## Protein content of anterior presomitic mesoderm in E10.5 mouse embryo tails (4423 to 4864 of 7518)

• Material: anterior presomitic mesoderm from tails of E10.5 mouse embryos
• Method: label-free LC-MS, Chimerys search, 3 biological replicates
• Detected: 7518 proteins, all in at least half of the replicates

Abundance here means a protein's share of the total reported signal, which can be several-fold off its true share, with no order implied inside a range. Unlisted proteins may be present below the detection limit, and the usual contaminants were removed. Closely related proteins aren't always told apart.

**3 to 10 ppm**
• 2700097O09Rik
• Aagab
• Abcb8
• Acot13
• Acrbp
• Acsf3
• Acsl5
• Actr8
• Acvr2b
• Adar
• Adat1
• Adnp2
• Agpat1
• Ahsp
• Ajuba
• Ak1
• Akap11
• Akr1b8
• Akt3
• Aldoart1
• Alkbh8
• Ambra1
• Amfr
• Amot
• Angel2
• Ank1
• Ankrd50
• Apom
• Apoo
• Arhgap21
• Asap2
• Atat1
• Ate1
• Atf2
• Atg16l1
• Atp11c
• Atp6ap2
• AU040320
• Baiap2
• Bak1
• Baz1a
• Bcl9
• Bcor
• Birc5
• Bod1
• Braf
• Brap
• Brd8
• Brf1
• Brms1l
• Calcoco1
• Camsap2
• Casp9
• Cbll1
• Ccdc137
• Ccdc167
• Ccdc88c
• Cd34
• Cd93
• Cdca3
• Cdh3
• Cdkal1
• Cds2
• Cdyl
• Cep192
• Cep350
• Cer1
• Cers5
• Cert1
• Ces1c
• Cfap418
• Chd1l
• Chd6
• Chm
• Chmp2b
• Cited1
• Clasrp
• Clk3
• Cmc2
• Cog8
• Col15a1
• Commd8
• Coro2b
• Cox4i2
• Cpm
• Cr1l
• Crbn
• Creg1
• Cst3
• Ctif
• Cuedc2
• Cwc25
• Cyb5r4
• Cybc1
• Cyhr1
• D17h6s53e
• Dab2
• Dcaf5
• Dda1
• Dennd10
• Dennd11
• Dennd2a
• Des
• Dhrs13
• Dhx35
• Dhx57
• Dnajc19
• Dnajc5
• Dnm1
• Dph5
• Dph7
• Dpp8
• Dsn1
• Dtd2
• Dusp3
• Ears2
• Eef1akmt1
• Efemp2
• Egln1
• Ehbp1
• Ell
• Emc4
• Endog
• Epdr1
• Epn1
• Eps15
• Ercc3
• Ercc4
• Ergic2
• Esyt2
• Fadd
• Fam133b
• Fam169a
• Fam210a
• Fbxo38
• Fermt1
• Fgfr1
• Fkbp11
• Fn3krp
• Fra10ac1
• Fsd1l
• Fzd1
• Fzd2
• Gab1
• Gadd45gip1
• Gc
• Gclc
• Gdpgp1
• Gle1
• Gltp
• Gmeb1
• Gmppa
• Gnai1
• Golt1b
• Gopc
• Gosr1
• Gpalpp1
• Gxylt1
• H6pd
• Habp4
• Hagh
• Hax1
• Heg1
• Hikeshi
• Hmbox1
• Hoxc12
• Hoxc13
• Hras
• Hsd17b7
• Ice2
• Ift122
• Ift172
• Ift74
• Ift80
• Igfbp5
• Ikbkb
• Ikbkg
• Inpp5b
• Ip6k1
• Ipo13
• Irgq
• Iscu
• Jagn1
• Jam3
• Kansl3
• Katnb1
• Kctd20
• Kirrel1
• L2hgdh
• Lactb2
• Lamb2
• Lamc2
• Ldah
• Lemd3
• Lgalsl
• Lmf2
• Lmo7
• Lnpep
• Lpar1
• Lrch1
• Lrrc57
• Lrrn1
• Lsr
• Mad2l1bp
• Maip1
• Man1b1
• Map2
• Map6
• Mea1
• Med25
• Med8
• Meis1
• Mettl6
• Mex3b
• Mical3
• Micos13
• mKIAA0531
• Mmp2
• Mpc2
• Mrgbp
• Mrpl10
• Mrpl20
• Mrpl32
• Mrpl35
• Mrpl50
• Mrps24
• Myadm
• Nabp2
• Ncoa3
• ND1
• Ndufaf4
• Ndufaf7
• Ndufb2
• Ndufs4
• Ndufv3
• Nek3
• Nek6
• Nfya
• Ngfr
• Noa1
• Npc1
• Nsl1
• Nt5c
• Nt5dc1
• Nubp1
• Nucb2
• Nufip1
• Odr4
• Orc6
• Osbpl8
• Otud6b
• Otud7b
• Otulin
• Pacsin3
• Pak3
• Pawr
• Pcbd1
• Pcdhgc3
• Pcgf2
• Pdcd2l
• Pdcl
• Pde4d
• Pecam1
• Per1
• Pex5
• Pf4
• Piezo1
• Pigk
• Pigx
• Pikfyve
• Pimreg
• Pip4k2c
• Pithd1
• Pitpnm2
• Pla2g4a
• Pld3
• Plekhf2
• Plin2
• Plvap
• Pop4
• Ppp1r13l
• Prkab1
• Prodh
• Prom1
• Prr12
• Psen1
• Psrc1
• Ptgs1
• Ptpra
• Ptprg
• Pus7l
• Pxylp1
• ATP synthase subunit a (Q3TKD9)
• Splicing factor C9orf78 homolog (Q3TQI7)
• Ras-related protein Rab-34 (Q3TV85)
• UPF0488 protein C8orf33 homolog (Q3U6N9)
• Uncharacterized protein C1orf50 homolog (Q5EBG8)
• UPF0688 protein C1orf174 homolog (Q80WR5)
• UPF0690 protein C1orf52 homolog (Q9CWU4)
• Rab22a
• Rab9
• Rabepk
• Rad18
• Ralbp1
• Ramac
• Ranbp6
• Rapgef1
• Rasip1
• Rassf7
• Rbm33
• Rbsn
• Rdh13
• Rflnb
• Rhoc
• Ripk1
• Rnf14
• Rpp25l
• Rps4l
• Rps6kb1
• Rrn3
• Rybp
• Scfd2
• Scly
• Sdhaf2
• Sec61a2
• Selenon
• Sema4c
• Senp6
• Sestd1
• Shroom2
• Sil1
• Six4
• Ska3
• Slc25a17
• Slc35a1
• Slc39a6
• Slc39a7
• Slc44a2
• Slc7a1
• Slc7a6os
• Slmap
• Smim12
• Smn1
• Smurf2
• Smyd3
• Sp3
• Sp8
• Sparc
• Spast
• Spindoc
• Stab1
• Stx18
• Stx6
• Stx7
• Stx8
• Sulf1
• Sun1
• Surf1
• Surf2
• Suv39h2
• Svbp
• Szrd1
• Taf1
• Taf5l
• Taf6l
• Taf7
• Tagln3
• Tatdn1
• Tbc1d4
• Tcaf2
• Tdp2
• Tefm
• Tiam1
• Timm17b
• Timm29
• Tlk1
• Tmeff1
• Tmem106b
• Tmem119
• Tmem263
• Tmem30a
• Tmem9
• Tmt1a
• Tmx4
• Tnfaip8
• Tnrc6b
• Tomm20
• Tomm7
• Tonsl
• Tor1b
• Tpd52
• Trappc13
• Trim2
• Trim27
• Trip4
• Trmt12
• Trnau1ap
• Tro
• Trp53i11
• Tsc22d2
• Tspan14
• Ttc21b
• Ttc33
• Ttc38
• Tti2
• Tubgcp4
• Twsg1
• Txn2
• Txndc15
• Txnrd2
• Ube2g2
• Uhrf1bp1
• Uri1
• Uros
• Use1
• Usf2
• Vamp4
• Vps13a
• Vps13b
• Wbp4
• Wdr19
• Wdr35
• Wdr62
• Wdr73
• Yipf3
• Zeb1
• Zeb2
• Zfp334
• Zfp36l1
• Zfp592
• Zfp644
• Zfyve16
• Zfyve9
• Zgpat
• Zic3
• Zkscan1
• Zkscan3
• Zmym1
• Znf146
• Znf280d
• Znf318
• Znf865